# SYF2 (SYF2 pre-mRNA splicing factor), Chlorocebus sabaeus [A0A0D9S871]

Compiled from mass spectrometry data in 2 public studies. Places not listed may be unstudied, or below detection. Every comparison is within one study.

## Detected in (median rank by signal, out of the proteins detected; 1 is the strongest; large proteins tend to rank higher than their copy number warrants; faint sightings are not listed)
- Vero E6 cells [rank 3200 of 6100 (1 study)]
- Vero E6 cells (Chlorocebus sabaeus with Severe acute respiratory syndrome coronavirus 2) [rank 4200 of 6100 (1 study)]
- COS-7 cells [rank 5100 of 7900 (1 study)]

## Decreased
- SARS-CoV-2 infection (24 h) vs mock — Vero E6 African green monkey kidney cells — 1.6-fold (n=3)